**Homo sapiens HMGCL, Hydroxymethylglutaryl-CoA lyase, mitochondrial (entries 1 to 232 of 928)**

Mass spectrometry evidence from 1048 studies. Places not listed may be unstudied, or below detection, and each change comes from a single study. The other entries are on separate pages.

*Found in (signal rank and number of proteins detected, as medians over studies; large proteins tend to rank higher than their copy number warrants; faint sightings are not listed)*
hepatocyte spheroids: no. 190 of 3200 (3 studies, 180 to 280)
C3A cells: no. 230 of 3400 (1 study)
liver: no. 280 of 4700 (21 studies, middle half 230 to 350)
hepatocytes: no. 250 of 3500 (7 studies, 110 to 350)
primary hepatocytes: no. 300 of 4900 (3 studies, 260 to 380)
kidney cortex: no. 340 of 4600 (2 studies, 280 to 400)
kidney tubulointerstitium: no. 430 of 6800 (1 study)
liver spheroids: no. 320 of 3700 (2 studies, 150 to 490)
jejunal enterocytes: no. 460 of 6200 (1 study)
proximal tubular epithelial cells: no. 480 of 6400 (1 study)
2-cell embryo: no. 470 of 6100 (1 study)
germinal vesicle oocytes: no. 490 of 6000 (1 study)
colon goblet cells: no. 550 of 6800 (1 study)
liver microtissues: no. 250 of 1300 (1 study)
VL-17A cells: no. 550 of 6100 (1 study)
right ventricle myocardium: no. 380 of 2600 (1 study)
blastocyst: no. 570 of 5800 (1 study)
prostate tumor orthograft (Homo sapiens with Mus musculus): no. 440 of 3000 (1 study)
skin tumor: no. 680 of 6500 (1 study)
HepaRG cells: no. 400 of 2200 (3 studies, 270 to 440)
JJN-3 cells: no. 800 of 8400 (1 study)
endometrium: no. 550 of 4000 (1 study)
pericytes: no. 730 of 6500 (1 study)
mammary xenograft tumor (Homo sapiens with Mus musculus): no. 840 of 8100 (1 study)
kidney: no. 510 of 2700 (10 studies, middle half 380 to 620)
KURAMOCHI cells: no. 700 of 5100 (1 study)
occipital artery: no. 650 of 4200 (1 study)
microglia: no. 890 of 7200 (1 study)
intestinal epithelial cell monolayers: no. 780 of 5500 (1 study)
valve interstitial cells: no. 930 of 7600 (1 study)
iPSC-derived macrophages: no. 720 of 4500 (4 studies, 320 to 1100)
HBLAK cells: no. 530 of 2400 (1 study)
interventricular septum: no. 810 of 5400 (1 study)
AML blasts: no. 860 of 5800 (2 studies, 390 to 1300)
intestinal organoid monolayers (Homo sapiens with microbial community): no. 900 of 6300 (1 study)
enteroids: no. 920 of 6300 (1 study)
transplanted colon organoids: no. 800 of 4700 (1 study)
jejunal mucosa: no. 950 of 6400 (1 study)
adrenal medulla: no. 590 of 2400 (1 study)
rectal cancer: no. 760 of 4000 (1 study)
kidney tubules: no. 840 of 5000 (1 study)
retinal pigment epithelium: no. 1000 of 7100 (1 study)
induced hepatocytes: no. 940 of 5900 (1 study)
RMG-1 cells: no. 630 of 2500 (1 study)
low-grade serous ovarian carcinoma cell lines: no. 930 of 5500 (1 study)
Hs 578T cells: no. 960 of 5800 (1 study)
pericytes (Homo sapiens with Human immunodeficiency virus 1 with Severe acute respiratory syndrome coronavirus 2): no. 1000 of 6500 (1 study)
patient-derived tumoroids: no. 1100 of 6600 (1 study)
NCI-H660 cells: no. 1300 of 9500 (1 study)
NCI-H929 cells: no. 1200 of 8500 (1 study)
myospheres: no. 650 of 2500 (1 study)
nasal mucosa: no. 840 of 4000 (1 study)
nasal epithelium ALI culture: no. 870 of 4300 (1 study)
nasal epithelium ALI culture (Homo sapiens with Severe acute respiratory syndrome coronavirus 2): no. 870 of 4300 (1 study)
pericytes (Homo sapiens with Severe acute respiratory syndrome coronavirus 2): no. 1100 of 6500 (1 study)
prostate: no. 920 of 4700 (2 studies, 860 to 970)
chronic lymphocytic leukemia cells: no. 830 of 3800 (3 studies, 740 to 1200)
prostate cancer organoids: no. 1100 of 7100 (1 study)
kidney tubular epithelial cells: no. 1300 of 9200 (1 study)
adipocytes: no. 830 of 3700 (2 studies, 600 to 1100)
oocytes: no. 600 of 1900 (1 study)
temporal artery: no. 890 of 4200 (1 study)
internal thoracic artery endothelial cells: no. 770 of 3000 (1 study)
hepatic stellate cells: no. 1100 of 6400 (1 study)
pancreatic duct-like organoids: no. 1000 of 5200 (2 studies, 920 to 1100)
esophagus: no. 960 of 4600 (4 studies, 590 to 3800)
thyroid gland: no. 920 of 4000 (3 studies, 720 to 1500)
LP-1 cells: no. 1300 of 8100 (1 study)
tumor: no. 1200 of 6200 (1 study)
SW1710 cells: no. 740 of 2500 (1 study)
iPSC-derived endothelial cells: no. 1200 of 6700 (1 study)
skin organoid epidermis: no. 1300 of 7100 (1 study)
BJ fibroblasts: no. 750 of 2500 (1 study)
SW1463 cells: no. 1400 of 8600 (1 study)
jejunal enteroids: no. 1200 of 6700 (1 study)
HSMM-C3 cells: no. 980 of 4100 (1 study)
UPMM2 cells: no. 840 of 3000 (1 study)
iPSC-derived microglia: no. 1100 of 4800 (4 studies, 550 to 1300)
mammary epithelial and breast cancer cell lines: no. 1000 of 4300 (1 study)
Capan-2 cells: no. 920 of 3600 (2 studies, 620 to 1200)
mobilized peripheral blood CD34+ cells: no. 1400 of 8300 (1 study)
air-liquid interface bronchial epithelial cultures (Homo sapiens with Rhinovirus C): no. 680 of 1900 (1 study)
leukemic stem/progenitor cells: no. 1400 of 7800 (1 study)
ileum: no. 950 of 3500 (1 study)
CD4+ CAR-T cells: no. 1100 of 5100 (1 study)
mesangial cells: no. 1300 of 6800 (1 study)
N/TERT-1 keratinocytes: no. 1300 of 6900 (1 study)
heart: no. 1000 of 4200 (3 studies, 570 to 2300)
granulosa cells: no. 1000 of 4000 (4 studies, 690 to 2200)
sputum: no. 830 of 2600 (1 study)
left atrium: no. 1200 of 5300 (1 study)
ovarian carcinoma: no. 1100 of 4400 (1 study)
HPAF-II cells: no. 1100 of 4900 (1 study)
iPSC-derived retinal pigment epithelium: no. 1400 of 7600 (1 study)
iPSC-derived astrocytes: no. 1400 of 6800 (4 studies, 510 to 2100)
peripheral blood leukocytes: no. 1100 of 4100 (1 study)
peripheral blood leukemia cells: no. 1200 of 5600 (3 studies, 1100 to 1400)
KYSE-270 cells: no. 1500 of 8300 (1 study)
HFFF-TERT fibroblasts (Homo sapiens with human cytomegalovirus): no. 1300 of 5800 (1 study)
CD34+ hematopoietic stem/progenitor cells: no. 1400 of 7000 (1 study)
tumor-associated macrophages: no. 1100 of 4700 (2 studies, 1000 to 1300)
cartilage chondrocytes: no. 930 of 3100 (1 study)
heart left ventricle: no. 1100 of 4300 (4 studies, 870 to 1700)
Merkel cell carcinoma xenograft tumor (Homo sapiens with Mus musculus): no. 1700 of 11000 (1 study)
blood platelets: no. 960 of 3200 (3 studies, 950 to 1300)
metastatic pancreatic ductal adenocarcinoma tumor: no. 1400 of 7000 (1 study)
differentiated neurons: no. 960 of 3200 (1 study)
organotypic epidermis: no. 1400 of 6700 (1 study)
tubulointerstitium: no. 610 of 1300 (1 study)
synovial membrane: no. 1400 of 7000 (1 study)
brown adipocytes: no. 940 of 3100 (1 study)
mature monocyte-derived dendritic cells: no. 1100 of 3800 (1 study)
KM12C cells: no. 1400 of 6800 (1 study)
choroid plexus organoids: no. 1400 of 6300 (1 study)
liver metastasis: no. 1500 of 7000 (1 study)
colon: no. 1200 of 4400 (7 studies, 480 to 2100)
WI-38 cells: no. 880 of 2500 (1 study)
monocyte-derived macrophages: no. 1100 of 3900 (10 studies, middle half 1100 to 1300)
Ewing sarcoma cells: no. 1500 of 7300 (1 study)
AML cells: no. 1300 of 5800 (4 studies, 1300 to 1800)
H441 cells: no. 1500 of 7600 (3 studies, 510 to 2000)
iPSC-derived podocytes: no. 1000 of 3400 (1 study)
IMR-90 cells: no. 1500 of 7500 (1 study)
mature monocyte-derived dendritic cells (Homo sapiens with human herpesvirus 1): no. 1100 of 3800 (1 study)
SK-OV-3 cells: no. 1200 of 4800 (3 studies, 1100 to 1500)
thrombus: no. 860 of 2300 (1 study)
thyroid: no. 810 of 2000 (2 studies, 560 to 1100)
skeletal muscle myotubes: no. 1100 of 3400 (2 studies, 700 to 1400)
Huh7 cells (Homo sapiens with MERS coronavirus): no. 1500 of 6900 (1 study)
bone marrow leukemic blasts: no. 840 of 2200 (1 study)
Huh7 cells (Homo sapiens with SARS coronavirus): no. 1500 of 6500 (1 study)
right atrium: no. 1300 of 5200 (2 studies, 1200 to 1500)
mature monocyte-derived dendritic cells (Homo sapiens with human herpesvirus 2): no. 1100 of 3800 (1 study)
SaOS-2 cells: no. 1400 of 5400 (2 studies, 680 to 2000)
appendix: no. 830 of 2000 (1 study)
pheochromocytoma cells: no. 1100 of 3600 (1 study)
astrocytes (Homo sapiens with Human immunodeficiency virus 1 with Severe acute respiratory syndrome coronavirus 2): no. 1400 of 5600 (1 study)
proximal colon: no. 730 of 1600 (1 study)
terminal ileum: no. 730 of 1500 (1 study)
liver sinusoidal endothelial cells: no. 1500 of 6800 (1 study)
monocyte-derived mature dendritic cells (Homo sapiens with Human alphaherpesvirus 1): no. 1200 of 3900 (1 study)
KM12L4a cells: no. 1400 of 5600 (1 study)
colon mucosa: no. 1200 of 3700 (4 studies, 910 to 1400)
CD8+ T cells: no. 1000 of 2900 (1 study)
HCC1937 cells: no. 1200 of 4100 (1 study)
monocyte-derived mature dendritic cells (Homo sapiens with Human alphaherpesvirus 2): no. 1200 of 3900 (1 study)
monocyte-derived mature dendritic cells: no. 1200 of 3900 (1 study)
Huh7 cells (Homo sapiens with Severe acute respiratory syndrome coronavirus 2): no. 1500 of 5900 (2 studies, 1300 to 1700)
ovarian tumor: no. 1600 of 7300 (3 studies, 1600 to 2000)
ReN-derived astrocytes: no. 930 of 2300 (1 study)
1411H cells: no. 880 of 2100 (1 study)
platelets: no. 1100 of 3500 (5 studies, 790 to 1700)
astrocytes (Homo sapiens with Severe acute respiratory syndrome coronavirus 2): no. 1500 of 5600 (1 study)
iPSC-derived dopaminergic neurons: no. 1800 of 8800 (1 study)
KM12SM cells: no. 1600 of 6700 (1 study)
peripheral blood AML blasts: no. 1500 of 5500 (1 study)
RH36 cells: no. 1300 of 4300 (1 study)
left ventricle: no. 1400 of 5000 (5 studies, 840 to 2000)
colon organoids: no. 1100 of 3300 (3 studies, 1100 to 1200)
colorectal tumor: no. 1300 of 4000 (5 studies, 1100 to 1800)
craniopharyngioma: no. 1200 of 3600 (1 study)
HT-29 cells: no. 1700 of 7500 (5 studies, 1400 to 3200)
glioblastoma primary cells: no. 1100 of 3200 (1 study)
endothelial cells: no. 1300 of 4300 (1 study)
cerebral cortex: no. 1600 of 6200 (2 studies, 840 to 2300)
acute myeloid leukemia cells: no. 1300 of 4300 (1 study)
MDA-MB-468 cells: no. 1600 of 6700 (3 studies, 1400 to 2800)
skin-derived mast cells: no. 1300 of 4100 (1 study)
SU.86.86 cells: no. 1800 of 7900 (1 study)
OECM-1 cells: no. 1700 of 6700 (1 study)
breast: no. 1600 of 5900 (3 studies, 1400 to 2000)
CD4+CCR6+ T cells: no. 1400 of 5000 (1 study)
bile duct: no. 1400 of 4600 (1 study)
astrocytes: no. 1400 of 4800 (2 studies, 1300 to 1500)
dermal fibroblasts: no. 1600 of 5700 (9 studies, middle half 1300 to 2300)
gastric cancer cell lines: no. 1800 of 7500 (1 study)
Calu-3 cells: no. 1800 of 7400 (2 studies, 1500 to 2100)
CD8+ CAR-T cells: no. 1700 of 6400 (1 study)
hepatocyte-like cells: no. 1200 of 3300 (1 study)
Caco-2 cells: no. 1500 of 4900 (6 studies, 630 to 3200)
gingival fibroblasts (Homo sapiens with Human alphaherpesvirus 1): no. 1500 of 5200 (1 study)
THP-1 macrophages: no. 1500 of 5200 (8 studies, middle half 1000 to 1900)
22Rv1 cells: no. 1600 of 6000 (5 studies, 1200 to 2400)
HFF-1 cells (Homo sapiens with Human betaherpesvirus 5): no. 1500 of 5100 (1 study)
iris: no. 1100 of 2800 (1 study)
synovial fibroblasts: no. 1600 of 6000 (1 study)
colorectal adenoma: no. 1500 of 5200 (2 studies, 970 to 2100)
metastatic tumor: no. 960 of 2100 (1 study)
adrenal gland: no. 1700 of 6300 (3 studies, 890 to 2400)
midbrain organoids: no. 1700 of 6300 (1 study)
glioblastoma cells: no. 1800 of 6800 (4 studies, 1400 to 4100)
Ishikawa cells: no. 1600 of 5400 (2 studies)
ascending colon: no. 1000 of 2300 (1 study)
foreskin fibroblasts: no. 1500 of 5100 (2 studies, 1300 to 1800)
OVCAR-8 cells: no. 1700 of 6000 (1 study)
pancreas: no. 1600 of 5400 (4 studies, 840 to 1800)
DKFZ-BT66 cells: no. 1600 of 5700 (1 study)
distal colon: no. 860 of 1600 (1 study)
thoracic aorta: no. 1800 of 6800 (1 study)
gingival epithelial cells: no. 740 of 1100 (1 study)
BT-20 cells: no. 1700 of 6000 (2 studies)
alveolar type 2 epithelial cells: no. 1100 of 2600 (1 study)
MCF7-TR cells: no. 1200 of 3100 (1 study)
DAOY cells: no. 1800 of 7000 (1 study)
imBMEP-A cells: no. 1300 of 3500 (1 study)
lung adenocarcinoma cells: no. 1900 of 7100 (2 studies, 1700 to 2000)
visceral adipose tissue: no. 970 of 1900 (2 studies, 920 to 1000)
cervical squamous cell carcinoma cells: no. 1800 of 6300 (1 study)
LS180 cells: no. 2300 of 11000 (1 study)
HaCaT cells: no. 1500 of 4900 (6 studies, 390 to 4300)
UPMM3 cells: no. 1300 of 3200 (1 study)
HPNE cells: no. 1600 of 4900 (1 study)
SK-MEL-28 cells: no. 1900 of 7000 (2 studies, 1300 to 2400)
cancer-associated fibroblasts: no. 1800 of 6700 (2 studies, 1600 to 2000)
iPSC-derived cardiac cells: no. 1800 of 6800 (1 study)
placenta barrier model: no. 1900 of 7000 (1 study)
meninges: no. 1100 of 2400 (1 study)
renal proximal tubular epithelial cells: no. 2000 of 7500 (1 study)
bone marrow mesenchymal stromal cells: no. 1600 of 4800 (2 studies, 1500 to 1700)
anterior lens capsule: no. 1700 of 5500 (1 study)
circulating osteoprogenitor cells: no. 1200 of 2900 (1 study)
pancreatic tumor: no. 2100 of 8200 (2 studies, 1700 to 2400)
CD4+ T cells: no. 2000 of 7700 (2 studies, 1700 to 2400)
pancreatic neuroendocrine neoplasm: no. 1900 of 7000 (1 study)
U-87 MG cells: no. 1700 of 5200 (4 studies, 870 to 3300)
renal proximal tubular epithelial cells (Homo sapiens with BK polyomavirus): no. 2000 of 7500 (1 study)
SW480 cells: no. 2000 of 7400 (6 studies, 1400 to 3700)
amniotic fluid cells: no. 1200 of 2700 (1 study)
cultured adipocytes: no. 1800 of 6000 (1 study)
cultured cancer cells: no. 2100 of 8300 (1 study)
neural progenitor cells: no. 1900 of 6500 (4 studies, 860 to 4300)
luminal progenitor cells: no. 1800 of 5800 (1 study)